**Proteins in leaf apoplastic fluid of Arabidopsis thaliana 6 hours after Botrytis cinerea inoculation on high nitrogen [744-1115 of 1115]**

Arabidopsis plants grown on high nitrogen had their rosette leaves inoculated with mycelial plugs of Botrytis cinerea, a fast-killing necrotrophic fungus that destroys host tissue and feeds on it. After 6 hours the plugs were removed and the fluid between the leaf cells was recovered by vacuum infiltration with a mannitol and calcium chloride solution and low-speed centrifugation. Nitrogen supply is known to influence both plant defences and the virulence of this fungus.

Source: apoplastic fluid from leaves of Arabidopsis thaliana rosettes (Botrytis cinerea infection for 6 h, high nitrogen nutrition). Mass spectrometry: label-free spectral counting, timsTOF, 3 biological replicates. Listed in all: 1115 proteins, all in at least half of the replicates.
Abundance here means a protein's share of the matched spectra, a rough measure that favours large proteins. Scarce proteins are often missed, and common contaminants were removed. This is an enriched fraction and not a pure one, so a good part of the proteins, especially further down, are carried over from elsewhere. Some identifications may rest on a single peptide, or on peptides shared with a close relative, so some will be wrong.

Aspartyl protease family protein At5g10770 (At5g10770)	0.02%
Probable transcriptional regulatory protein At2g25830 (At2g25830)	0.02%, seen in 2 of 3
Pyridoxal phosphate homeostasis protein (At4g26860)	0.02%, seen in 2 of 3
Thiol protease aleurain (ALEU)	0.02%
Selenium-binding protein 1 (SBP1)	0.02%
Xylulose kinase 2 (XK2)	0.02%
Glucan endo-1,3-beta-glucosidase 6 (At5g58090)	0.02%
Cytochrome B5 isoform D (CYTB5-D)	0.02%
Pathogenesis-related thaumatin superfamily protein (At2g28790)	0.019%, seen in 2 of 3
Peptidyl-prolyl cis-trans isomerase FKBP15-2 (FKBP15-2)	0.019%
Methionine aminopeptidase 1B, chloroplastic (MAP1B)	0.019%
Nuclear transport factor 2A (NTF2A)	0.019%
Large ribosomal subunit protein uL30y (RPL7B)	0.019%
(thale cress) hypothetical protein (At3g18050)	0.019%
Glycine-rich RNA-binding protein RZ1A (RZ1A)	0.019%
Eukaryotic initiation factor 4A-1 (EIF4A1)	0.019%
Early nodulin-like protein 15 (ENODL15)	0.019%
Uncharacterized protein At3g47070 (At3g47070)	0.019%
Vesicle-associated protein 4-1 (PVA41)	0.019%
Expressed protein (At2g33845)	0.019%
Thioredoxin-like 3-2, chloroplastic (WCRKC2)	0.019%
Glyoxylate/succinic semialdehyde reductase 1 (GLYR1)	0.019%
Eukaryotic translation initiation factor 5A-2 (ELF5A-2)	0.019%
Alanine--tRNA ligase (ALATS)	0.019%
Peptidyl-prolyl cis-trans isomerase CYP18-1 (CYP18-1)	0.019%
Vacuolar protein sorting-associated protein 29 (VPS29)	0.019%
Early nodulin-like protein 14 (ENODL14)	0.018%, seen in 2 of 3
Pyridoxamine 5'-phosphate oxidase family protein (At2g04690)	0.018%
Probable pectate lyase 5 (At1g67750)	0.018%
Protein HOTHEAD (HTH)	0.018%
Jacalin-related lectin 35 (JAL35)	0.018%
NADH dehydrogenase [ubiquinone] 1 alpha subcomplex assembly factor 3 (At2g44525)	0.018%
Vesicle-associated membrane protein 711 (VAMP711)	0.018%
Ribonuclease TUDOR 2 (TSN2)	0.018%
Phosphatase IMPL1, chloroplastic (IMPL1)	0.018%
Patellin-2 (PATL2)	0.018%
Nudix hydrolase 3 (NUDT3)	0.018%
OVARIAN TUMOR DOMAIN-containing deubiquitinating enzyme 3 (OTU3)	0.018%, seen in 2 of 3
Bifunctional 3-dehydroquinate dehydratase/shikimate dehydrogenase, chloroplastic (EMB3004)	0.018%
Heat shock 70 kDa protein 14 (HSP70-14)	0.018%
Arginase 2, chloroplastic/mitochondrial (ARGAH2)	0.018%
Copper-transporting ATPase PAA1, chloroplastic (PAA1)	0.018%
Phosphoserine aminotransferase 2, chloroplastic (PSAT2)	0.018%, seen in 2 of 3
Thiamine thiazole synthase, chloroplastic (THI1)	0.018%
Branched-chain-amino-acid aminotransferase 3, chloroplastic (BCAT3)	0.018%
UMP-CMP kinase 3 (UMK3)	0.018%
Prolyl carboxypeptidase like protein (At4g36195)	0.018%
Stress-response A/B barrel domain-containing protein DABB1 (DABB1)	0.018%
Beta-galactosidase 5 (BGAL5)	0.018%, seen in 2 of 3
UDP-sulfoquinovose synthase, chloroplastic (SQD1)	0.018%, seen in 2 of 3
Peptidase C15, pyroglutamyl peptidase I-like protein (At1g56700)	0.017%
ACT domain-containing protein ACR12 (ACR12)	0.017%, seen in 2 of 3
Proline-tRNA ligase (DUF1680) (At5g12950)	0.017%
Malate dehydrogenase 1, peroxisomal (PMDH1)	0.017%, seen in 2 of 3
Dihydrolipoyllysine-residue acetyltransferase component 4 of pyruvate dehydrogenase complex, chloroplastic (LTA2)	0.017%, seen in 2 of 3
Peroxisomal 2,4-dienoyl-CoA reductase [(3E)-enoyl-CoA-producing] (At3g12800)	0.017%, seen in 2 of 3
Ubiquitin domain-containing protein DSK2b (DSK2B)	0.017%
AT4g02370 protein (At4g02370)	0.017%
Nitrogen regulatory protein P-II homolog (GLB1)	0.017%
Protein LURP-one-related 15 (At5g01750)	0.017%
GDSL esterase/lipase At5g18430 (At5g18430)	0.017%
At1g21350 (At1g21350)	0.017%, seen in 2 of 3
Guanosine nucleotide diphosphate dissociation inhibitor 2 (GDI2)	0.016%
Aminoaldehyde dehydrogenase ALDH10A8, chloroplastic (ALDH10A8)	0.016%
Tyrosine aminotransferase (TAT)	0.016%
Subtilisin-like protease SBT1.2 (SBT1.2)	0.016%
Thioredoxin M2, chloroplastic (TRXM2)	0.016%
Peptidyl-prolyl cis-trans isomerase FKBP12 (FKBP12)	0.016%
Large ribosomal subunit protein uL6c (RPL6)	0.016%
AIG2-like protein B (AIG2LB)	0.016%
NADPH-dependent oxidoreductase 2-alkenal reductase (AER)	0.016%, seen in 2 of 3
Dihydroorotase, mitochondrial (PYR4)	0.016%
2-C-methyl-D-erythritol 2,4-cyclodiphosphate synthase, chloroplastic (ISPF)	0.016%
GDSL esterase/lipase 5 (GLIP5)	0.016%
Protein BUNDLE SHEATH DEFECTIVE 2, chloroplastic (BSD2)	0.016%
Isocitrate dehydrogenase [NAD] catalytic subunit 5, mitochondrial (IDH5)	0.016%
Alpha carbonic anhydrase 1, chloroplastic (ACA1)	0.016%
Peptidyl-prolyl cis-trans isomerase FKBP19, chloroplastic (FKBP19)	0.016%
Probable steroid-binding protein 3 (MP3)	0.016%
Subtilisin-like protease SBT2.2 (SBT2.2)	0.016%
Leucine-rich repeat-containing N-terminal plant-type domain-containing protein (At3g17640)	0.016%
Early nodulin-like protein 13 (ENODL13)	0.016%
Nascent polypeptide-associated complex subunit alpha-like protein 1 (At3g12390)	0.016%
Serine--tRNA ligase, cytoplasmic (At5g27470)	0.016%
Fe2OG dioxygenase domain-containing protein (At5g51880)	0.016%
Peptidyl-prolyl cis-trans isomerase CYP28, chloroplastic (CYP28)	0.016%
V-type proton ATPase subunit B2 (VHA-B2)	0.016%
Gibberellin-regulated protein 9 (GASA9)	0.016%
Protein PMR5 (PMR5)	0.016%
Nucleoside diphosphate kinase III, chloroplastic/mitochondrial (NDPK3)	0.016%
Succinate dehydrogenase [ubiquinone] flavoprotein subunit 1, mitochondrial (SDH1-1)	0.016%
Uncharacterized protein (At5g42765)	0.016%
UDP-arabinopyranose mutase 2 (RGP2)	0.016%
Purple acid phosphatase 10 (PAP10)	0.016%
ATP-dependent Clp protease proteolytic subunit-related protein 2, chloroplastic (CLPR2)	0.016%
Adrenodoxin-like protein 1, mitochondrial (MFDX1)	0.016%
Actin-depolymerizing factor 4 (ADF4)	0.016%
Protein MODIFIED TRANSPORT TO THE VACUOLE 1 (MTV1)	0.016%
(thale cress) hypothetical protein (At5g24165)	0.016%
UTP--glucose-1-phosphate uridylyltransferase 1 (UGP1)	0.015%, seen in 2 of 3
Peptidyl-prolyl cis-trans isomerase CYP20-1 (CYP20-1)	0.015%
Protein trichome birefringence-like 15 (TBL15)	0.015%
Uncharacterized protein At4g15545 (At4g15545)	0.015%
Probable calcium-binding protein CML27 (CML27)	0.015%
Uncharacterized GPI-anchored protein At5g19240 (At5g19240)	0.015%
Adenylate kinase 5, chloroplastic (At5g35170)	0.015%
Peroxidase 39 (PER39)	0.015%
Probable 3-hydroxyisobutyrate dehydrogenase-like 1, mitochondrial (At4g29120)	0.015%, seen in 2 of 3
14-3-3-like protein GF14 upsilon (GRF5)	0.015%
Cyclic phosphodiesterase (At4g18930)	0.015%
Tryptophan--tRNA ligase, chloroplastic/mitochondrial (OVA4)	0.015%
Protein disulfide isomerase-like 1-2 (PDIL1-2)	0.015%
Pectinesterase inhibitor 3 (PMEI3)	0.015%
Dirigent protein 6 (DIR6)	0.015%, seen in 2 of 3
Vesicle-fusing ATPase (NSF)	0.015%, seen in 2 of 3
Eukaryotic aspartyl protease family protein (At3g51330)	0.015%, seen in 2 of 3
VAMP-like protein YKT61 (YKT61)	0.015%, seen in 2 of 3
(thale cress) hypothetical protein (At5g44730)	0.015%, seen in 2 of 3
Sorting nexin 1 (SNX1)	0.015%, seen in 2 of 3
Acid beta-fructofuranosidase 3, vacuolar (BFRUCT3)	0.015%, seen in 2 of 3
Proline iminopeptidase (PIP)	0.015%, seen in 2 of 3
Histone H4 (At1g07660)	0.015%, seen in 2 of 3
Protein COLD-REGULATED 15A, chloroplastic (COR15A)	0.015%, seen in 2 of 3
Thioredoxin reductase 2 (NTR2)	0.014%, seen in 2 of 3
Threonine--tRNA ligase, mitochondrial 1 (THRRS)	0.014%
D-amino-acid transaminase, chloroplastic (DAAT)	0.014%
ACT domain-containing protein ACR11 (ACR11)	0.014%
Cytochrome c-2 (CYTC-2)	0.014%, seen in 2 of 3
ATP synthase gamma chain 1, chloroplastic (ATPC1)	0.014%
Glucan endo-1,3-beta-glucosidase 10 (At5g42100)	0.014%
Peptidyl-prolyl cis-trans isomerase CYP19-2 (CYP19-2)	0.014%
Non-specific lipid transfer protein GPI-anchored 6 (LTPG6)	0.014%
Diaminopimelate decarboxylase 2, chloroplastic (LYSA2)	0.014%
Probable cysteine protease RDL2 (RDL2)	0.014%
Cyclase-like protein 2 (CYCLASE2)	0.014%, seen in 2 of 3
Large ribosomal subunit protein uL3c (RPL3A)	0.013%
Probable carboxylesterase 12 (CXE12)	0.013%
Thiohydroximate-O-sulfate sulfur/sulfate-lyase (nitrile-forming) NSP1 (NSP1)	0.013%
Peroxidase 47 (PER47)	0.013%
Chaperonin CPN60, mitochondrial (CPN60)	0.013%
Alpha-glucan phosphorylase 2, cytosolic (PHS2)	0.013%
Glycolate oxidase 2 (GLO2)	0.013%
3-hydroxyacyl-[acyl-carrier-protein] dehydratase (At2g22230)	0.013%
Probable calcium-binding protein CML13 (CML13)	0.013%
Large ribosomal subunit protein bL9c (RPL9)	0.013%
Methylmalonate-semialdehyde dehydrogenase [acylating], mitochondrial (ALDH6B2)	0.013%
Protein transport protein SEC31 homolog B (SEC31B)	0.013%
3'(2'),5'-bisphosphate nucleotidase 1 (SAL1)	0.013%, seen in 2 of 3
Proteasome subunit beta type-1 (PBF1)	0.013%, seen in 2 of 3
Glycerol-3-phosphate acyltransferase, chloroplastic (ATS1)	0.013%, seen in 2 of 3
Aspartyl protease family protein 1 (APF1)	0.013%
Dimethylallyl, adenosine tRNA methylthiotransferase (At1g62780)	0.013%
Lactoylglutathione lyase (At1g08110)	0.013%
3-ketoacyl-CoA thiolase 2, peroxisomal (PED1)	0.013%
Endochitinase At2g43610 (At2g43610)	0.013%
Eukaryotic translation initiation factor 2 subunit beta (EIF2B)	0.013%
Glutamate--glyoxylate aminotransferase 2 (GGAT2)	0.013%
Ribulose bisphosphate carboxylase large chain, catalytic domain-containing protein (At2g07732)	0.013%
Transcription factor Pur-alpha 1 (PURA1)	0.013%
Subtilisin-like protease SBT5.6 (SBT5.6)	0.013%
RNA-binding (RRM/RBD/RNP motifs) family protein (At1g01080)	0.013%
NAD-dependent epimerase/dehydratase domain-containing protein (At5g19440)	0.013%
Ras-related protein RABB1b (RABB1B)	0.013%, seen in 2 of 3
Tropinone reductase homolog At5g06060 (At5g06060)	0.013%
Elongation factor 1-delta 1 (At1g30230)	0.013%
Amidase family protein (At5g07360)	0.013%
14-3-3-like protein GF14 nu (GRF7)	0.013%
Beta-amylase 2, chloroplastic (BAM2)	0.013%
Oxaloacetate tautomerase FAHD1, mitochondrial (FAHD1)	0.013%
Bifunctional D-cysteine desulfhydrase/1-aminocyclopropane-1-carboxylate deaminase, mitochondrial (DCD)	0.013%
Alpha/beta-Hydrolases superfamily protein (At3g47560)	0.013%, seen in 2 of 3
NAD-dependent malic enzyme 2, mitochondrial (NAD-ME2)	0.013%, seen in 2 of 3
Putative cysteine-rich receptor-like protein kinase At4g11521 (At4g11521)	0.013%, seen in 2 of 3
Probable phosphoglucomutase, cytoplasmic 1 (At1g23190)	0.012%, seen in 2 of 3
Strigolactone esterase D14 (D14)	0.012%, seen in 2 of 3
AT3g62110 (At3g62110)	0.012%, seen in 2 of 3
Pectin acetylesterase 9 (PAE9)	0.012%, seen in 2 of 3
Alkaline-phosphatase-like family protein (At4g29680)	0.012%, seen in 2 of 3
Methylenetetrahydrofolate reductase (NADH) 2 (MTHFR2)	0.012%, seen in 2 of 3
Glutamine synthetase cytosolic isozyme 1-2 (GLN1-2)	0.012%, seen in 2 of 3
Protein DNA-DAMAGE INDUCIBLE 1 (DDI1)	0.012%, seen in 2 of 3
Carboxyvinyl-carboxyphosphonate phosphorylmutase, chloroplastic (At1g77060)	0.012%, seen in 2 of 3
Peptidyl-prolyl cis-trans isomerase CYP19-4 (CYP19-4)	0.012%, seen in 2 of 3
Phosphoenolpyruvate carboxykinase (ATP) 1 (PCK1)	0.012%, seen in 2 of 3
Tropinone reductase homolog At2g29340 (At2g29340)	0.012%, seen in 2 of 3
Actin-interacting protein 1-2 (AIP1-2)	0.012%, seen in 2 of 3
Probable protein phosphatase 2C 58 (At4g28400)	0.012%, seen in 2 of 3
Berberine bridge enzyme-like 10 (At1g30720)	0.012%, seen in 2 of 3
Aspartate--tRNA ligase 2, cytoplasmic (IBI1)	0.012%, seen in 2 of 3
Translation initiation factor IF3-2, chloroplastic (IF3-2)	0.012%, seen in 2 of 3
SUMO-conjugating enzyme UBC9 (UBC9)	0.012%, seen in 2 of 3
Photosystem II repair protein PSB27-H1, chloroplastic (PSB27-1)	0.012%, seen in 2 of 3
Adenosylhomocysteinase 1 (SAHH1)	0.011%, seen in 2 of 3
Mannan endo-1,4-beta-mannosidase 6 (MAN6)	0.011%, seen in 2 of 3
Uncharacterized protein At2g23090 (At2g23090)	0.011%, seen in 2 of 3
Non-specific lipid-transfer protein 6 (LTP6)	0.011%
DNA damage-repair/toleration protein DRT100 (DRT100)	0.011%
Alpha-soluble NSF attachment protein 2 (ASNAP2)	0.011%
Acyl-CoA N-acyltransferases (NAT) superfamily protein (At5g11340)	0.011%
Uncharacterized protein At3g23450 (At3g23450)	0.011%
Allene oxide cyclase 4, chloroplastic (AOC4)	0.011%
Leucine aminopeptidase 2, chloroplastic (LAP2)	0.011%
Profilin-3 (PRF3)	0.011%
Protein POST-ILLUMINATION CHLOROPHYLL FLUORESCENCE INCREASE, chloroplastic (PIFI)	0.011%
Chaperonin CPN60-like 1, mitochondrial (At2g33210)	0.011%
Large ribosomal subunit protein eL14y (RPL14B)	0.011%
Large ribosomal subunit protein uL15c (RPL15)	0.011%
FGGY carbohydrate kinase domain-containing protein (At4g30310)	0.011%
Uncharacterized protein (At2g21385)	0.011%, seen in 2 of 3
Large ribosomal subunit protein eL24y (RPL24B)	0.011%, seen in 2 of 3
Outer envelope protein 64, chloroplastic (OEP64)	0.011%, seen in 2 of 3
6-phosphofructo-2-kinase/fructose-2,6-bisphosphatase (FKFBP)	0.011%, seen in 2 of 3
UDP-D-apiose/UDP-D-xylose synthase 1 (AXS1)	0.011%, seen in 2 of 3
UDP-D-apiose/UDP-D-xylose synthase 2 (AXS2)	0.011%, seen in 2 of 3
NAD(P)-binding Rossmann-fold superfamily protein (At4g18810)	0.011%, seen in 2 of 3
Protein EXORDIUM-like 3 (EXL3)	0.011%
(DL)-glycerol-3-phosphatase 2 (GPP2)	0.011%
Non-specific lipid transfer protein GPI-anchored 31 (LTPG31)	0.011%
Glycerophosphodiester phosphodiesterase GDPDL4 (GDPDL4)	0.011%
ATP-dependent Clp protease proteolytic subunit-related protein 4, chloroplastic (CLPR4)	0.011%
Glyoxylate/hydroxypyruvate reductase A HPR2 (HPR2)	0.011%
glucan endo-1,3-beta-D-glucosidase (At2g05790)	0.011%
Protein STRUBBELIG-RECEPTOR FAMILY 7 (SRF7)	0.011%
phosphoglucomutase (alpha-D-glucose-1,6-bisphosphate-dependent) (At5g17530)	0.011%
Small ribosomal subunit protein eS12z (RPS12A)	0.011%
Peptidyl-prolyl cis-trans isomerase FKBP17-1, chloroplastic (FKBP17-1)	0.011%
Vesicle transport v-SNARE 11 (VTI11)	0.011%
Glycine-rich RNA-binding protein 2, mitochondrial (RBG2)	0.011%
transaldolase (At1g12230)	0.01%
(thale cress) hypothetical protein (At3g60810)	0.01%
Uclacyanin-2 (At2g44790)	0.01%
Large ribosomal subunit protein eL42z/eL42y (RPL36AA)	0.01%
Ubiquitin-conjugating enzyme E2 1 (UBC1)	0.01%
Ras-related protein RABB1c (RABB1C)	0.01%
Calmodulin-like protein 10 (CML10)	0.01%
Peptidyl-prolyl cis-trans isomerase FKBP15-1 (FKBP15-1)	0.01%
Pyridoxal 5'-phosphate synthase subunit PDX1.1 (PDX11)	0.01%
Trehalase (TRE1)	0.01%
Calmodulin-like protein 12 (CML12)	0.01%
Alpha/beta-Hydrolases superfamily protein (At5g20060)	0.01%
Aldehyde dehydrogenase family 2 member B4, mitochondrial (ALDH2B4)	0.01%
Isopentenyl-diphosphate Delta-isomerase II, chloroplastic (IPP2)	0.01%
Small ribosomal subunit protein uS10z/uS10x (RPS20A)	0.01%
Serine carboxypeptidase-like 11 (SCPL11)	0.01%
Ribonuclease 2 (RNS2)	0.01%
At2g32240/F22D22.1 (At2g32240)	0.01%
Eukaryotic aspartyl protease family protein (At1g05840)	0.01%
Glutathione S-transferase U17 (GSTU17)	0.01%
Uncharacterized protein At5g38660 (At5g38660)	0.01%, seen in 2 of 3
Synaptotagmin-1 (SYT1)	0.01%, seen in 2 of 3
31 kDa ribonucleoprotein, chloroplastic (CP31A)	0.01%, seen in 2 of 3
Thioredoxin-like 3-1, chloroplastic (WCRKC1)	0.01%, seen in 2 of 3
Aspartate aminotransferase 3, chloroplastic (ASP3)	0.01%, seen in 2 of 3
Phototropin-2 (PHOT2)	0.01%, seen in 2 of 3
Protein DJ-1 homolog A (DJ1A)	0.01%, seen in 2 of 3
Coatomer subunit gamma (At4g34450)	0.01%, seen in 2 of 3
Histone H1.2 (At2g30620)	0.01%, seen in 2 of 3
Cysteine sulfinate desulfinase/cysteine desulfurase and related enzymes (At2g43945)	0.01%, seen in 2 of 3
Protein SUPPRESSOR OF QUENCHING 1, chloroplastic (SOQ1)	0.01%, seen in 2 of 3
Uncharacterized protein At2g39710 (At2g39710)	0.01%, seen in 2 of 3
Endo-1,4-beta-xylanase 5 (XYN5)	0.01%, seen in 2 of 3
Anthranilate synthase alpha subunit 1, chloroplastic (ASA1)	0.01%, seen in 2 of 3
GDSL esterase/lipase At1g09390 (At1g09390)	0.01%, seen in 2 of 3
Peptide methionine sulfoxide reductase B1, chloroplastic (MSRB1)	0.01%, seen in 2 of 3
Tetrapyrrole-binding protein, chloroplastic (GUN4)	0.01%, seen in 2 of 3
ATP-citrate synthase alpha chain protein 3 (ACLA-3)	0.01%, seen in 2 of 3
Small COPII coat GTPase SAR1A (SAR1A)	0.01%, seen in 2 of 3
Hydroxyacylglutathione hydrolase cytoplasmic (GLX2-2)	0.01%, seen in 2 of 3
Actin-7 (ACT7)	0.01%, seen in 2 of 3
glucose-6-phosphate 1-epimerase (At4g23730)	0.01%, seen in 2 of 3
Uracil phosphoribosyltransferase, chloroplastic (UPP)	0.0096%, seen in 2 of 3
Peptidase A1 domain-containing protein (At3g02740)	0.0096%, seen in 2 of 3
3-isopropylmalate dehydrogenase 2, chloroplastic (IMDH2)	0.0096%, seen in 2 of 3
Long chain acyl-CoA synthetase 4 (LACS4)	0.0096%, seen in 2 of 3
OVARIAN TUMOR DOMAIN-containing deubiquitinating enzyme 2 (OTU2)	0.0096%, seen in 2 of 3
Protein yippee-like At4g27740 (At4g27740)	0.0096%, seen in 2 of 3
Anaerobic nitrite reductase AHB1 (AHB1)	0.0096%, seen in 2 of 3
CRL2 (At2g33600)	0.0096%, seen in 2 of 3
Phosphoglucan, water dikinase, chloroplastic (GWD3)	0.0096%, seen in 2 of 3
S-alkyl-thiohydroximate lyase SUR1 (SUR1)	0.0088%, seen in 2 of 3
Stearoyl-[acyl-carrier-protein] 9-desaturase 5, chloroplastic (S-ACP-DES5)	0.0088%, seen in 2 of 3
GDSL esterase/lipase At1g54790 (At1g54790)	0.0088%, seen in 2 of 3
Bifunctional inhibitor/lipid-transfer protein/seed storage 2S albumin superfamily protein (At4g22513)	0.0084%, seen in 2 of 3
Clathrin interactor EPSIN 2 (EPSIN2)	0.0084%, seen in 2 of 3
Large ribosomal subunit protein uL4c (RPL4)	0.0084%, seen in 2 of 3
2-oxoglutarate dehydrogenase, E1 component (At5g65750)	0.0084%, seen in 2 of 3
Thioredoxin M3, chloroplastic (GAT1)	0.0084%, seen in 2 of 3
Probable pectinesterase/pectinesterase inhibitor 32 (PME32)	0.0084%, seen in 2 of 3
Leucine--tRNA ligase, chloroplastic/mitochondrial (EMB2369)	0.0084%, seen in 2 of 3
Superoxide dismutase [Cu-Zn] 3 (CSD3)	0.0084%, seen in 2 of 3
Large ribosomal subunit protein bL20c (rpl20)	0.0084%, seen in 2 of 3
Ubiquitin-conjugating enzyme E2 35 (UBC35)	0.008%
Ubiquitin-conjugating enzyme E2 36 (UBC36)	0.008%
Phospholipase A2-alpha (PLA2-ALPHA)	0.008%
Uncharacterized protein (At1g14210)	0.008%
RNA-binding protein CP33, chloroplastic (CP33)	0.008%
Frataxin, mitochondrial (FH)	0.008%
At1g78995 (At1g78995)	0.008%
V-type proton ATPase subunit F (VHA-F)	0.008%
Aminopeptidase P1 (APP1)	0.008%
Eukaryotic translation initiation factor 6-2 (EIF6-2)	0.008%
Heat shock 70 kDa protein 6, chloroplastic (HSP70-6)	0.008%
NAD(P)-binding domain-containing protein (At4g31530)	0.008%
Glucan endo-1,3-beta-glucosidase 12 (At4g29360)	0.008%
Uncharacterized protein (At5g19580)	0.008%
Lipid transfer protein EARLI 1 (EARLI1)	0.008%
Acetamidase/Formamidase family protein (At4g37550)	0.008%
Homoserine kinase (HSK)	0.008%
Proteasome subunit beta type-4 (PBG1)	0.008%
Leucine-rich repeat extensin-like protein 4 (LRX4)	0.008%
Vesicle transport v-SNARE 12 (VTI12)	0.008%
Coatomer subunit zeta-3 (At4g08520)	0.008%
THO complex subunit 4C (ALY3)	0.008%
(thale cress) hypothetical protein (At3g53980)	0.008%
Protein SGT1 homolog B (SGT1B)	0.008%
Isocitrate dehydrogenase [NAD] catalytic subunit 6, mitochondrial (IDH6)	0.008%
AP-4 complex subunit mu (AP4M)	0.008%
Photosystem I reaction center subunit II-1, chloroplastic (psaD1)	0.008%
Uncharacterized protein At5g04885 (At5g04885)	0.008%
Pleckstrin homology domain-containing protein 1 (PH1)	0.008%
At4g34150 (At4g34150)	0.008%
ATP-citrate synthase alpha chain protein 1 (ACLA-1)	0.008%
Protein TIC110, chloroplastic (TIC110)	0.0077%, seen in 2 of 3
Peptide methionine sulfoxide reductase A3 (MSRA3)	0.0077%, seen in 2 of 3
NAD-dependent malic enzyme 1, mitochondrial (NAD-ME1)	0.0077%, seen in 2 of 3
Phosphoribosylformylglycinamidine cyclo-ligase, chloroplastic (PUR5)	0.0077%, seen in 2 of 3
Nudix hydrolase 7 (NUDT7)	0.0077%, seen in 2 of 3
Enhancer of mRNA-decapping protein 4 (VCS)	0.0077%, seen in 2 of 3
Uncharacterized protein (At5g64250)	0.0077%, seen in 2 of 3
Guanosine deaminase (GSDA)	0.0077%, seen in 2 of 3
Alpha-glucan phosphorylase 1 (PHS1)	0.0077%, seen in 2 of 3
Ribose-phosphate pyrophosphokinase 4 (PRS4)	0.0077%, seen in 2 of 3
Non-specific lipid-transfer protein 7 (LTP7)	0.0077%, seen in 2 of 3
4-diphosphocytidyl-2-C-methyl-D-erythritol kinase, chloroplastic (ISPE)	0.0077%, seen in 2 of 3
Defensin-like protein 205 (At3g05730)	0.0077%, seen in 2 of 3
Isocitrate dehydrogenase [NADP], chloroplastic/mitochondrial (At5g14590)	0.0077%, seen in 2 of 3
Beta carbonic anhydrase 4 (BCA4)	0.0077%, seen in 2 of 3
Isoamylase 3, chloroplastic (ISA3)	0.0077%, seen in 2 of 3
Glucan endo-1,3-beta-glucosidase 4 (At3g13560)	0.0077%, seen in 2 of 3
Uncharacterized protein (At5g24460)	0.0077%, seen in 2 of 3
PLAT domain-containing protein 1 (PLAT1)	0.0077%, seen in 2 of 3
Glutathione S-transferase DHAR2 (DHAR2)	0.0077%, seen in 2 of 3
Protein mago nashi homolog (MAGO)	0.0077%, seen in 2 of 3
ATP-dependent Clp protease adapter protein CLPS1, chloroplastic (CPLS1)	0.0077%, seen in 2 of 3
Defensin-like protein 1 (PDF2.3)	0.0077%, seen in 2 of 3
Uroporphyrinogen decarboxylase 1, chloroplastic (HEME1)	0.0077%, seen in 2 of 3
Large ribosomal subunit protein uL18z (RPL5A)	0.0077%, seen in 2 of 3
Photosynthetic NDH subunit of lumenal location 4, chloroplastic (PNSL4)	0.0077%, seen in 2 of 3
Rubisco accumulation factor 1.2, chloroplastic (RAF1.2)	0.0077%, seen in 2 of 3
Defensin-like protein 14 (PDF1.3)	0.0077%, seen in 2 of 3
Cinnamyl alcohol dehydrogenase 4 (CAD4)	0.0077%, seen in 2 of 3
Peptidyl-prolyl cis-trans isomerase FKBP20-2, chloroplastic (FKBP20-2)	0.0077%, seen in 2 of 3
Cytosolic sulfotransferase 16 (SOT16)	0.0077%, seen in 2 of 3
MGS-like domain-containing protein (At2g35040)	0.0077%, seen in 2 of 3
Acetylornithine deacetylase (At4g17830)	0.0077%, seen in 2 of 3
B3 domain-containing protein REM19 (REM19)	0.0077%, seen in 2 of 3
Transmembrane protein (At3g48200)	0.0077%, seen in 2 of 3
Non-specific lipid transfer protein GPI-anchored 13 (LTPG13)	0.0073%, seen in 2 of 3
Probable phosphoribosylformylglycinamidine synthase, chloroplastic/mitochondrial (At1g74260)	0.0073%, seen in 2 of 3
Glutathione S-transferase Z1 (GSTZ1)	0.0073%, seen in 2 of 3
Glucan endo-1,3-beta-glucosidase 13 (At5g56590)	0.0073%, seen in 2 of 3
Cathepsin B-like protease 2 (CATHB2)	0.0073%, seen in 2 of 3
3-phosphoshikimate 1-carboxyvinyltransferase, chloroplastic (At2g45300)	0.0073%, seen in 2 of 3
Eukaryotic translation initiation factor isoform 4G-1 (EIF(ISO)4G1)	0.0073%, seen in 2 of 3
Probable inactive purple acid phosphatase 2 (PAP2)	0.0073%, seen in 2 of 3
AT1G60000 protein (At1g60000)	0.0073%, seen in 2 of 3
At2g44210/F4I1.2 (At2g44210)	0.0073%, seen in 2 of 3
Vesicle-associated membrane protein 713 (VAMP713)	0.0073%, seen in 2 of 3
Inositol-phosphate phosphatase (VTC4)	0.0073%, seen in 2 of 3
Ubiquitin-conjugating enzyme E2 28 (UBC28)	0.0073%, seen in 2 of 3
Gamma-glutamyl hydrolase 2 (GGH2)	0.0073%, seen in 2 of 3
GDSL esterase/lipase At5g45670 (At5g45670)	0.0073%, seen in 2 of 3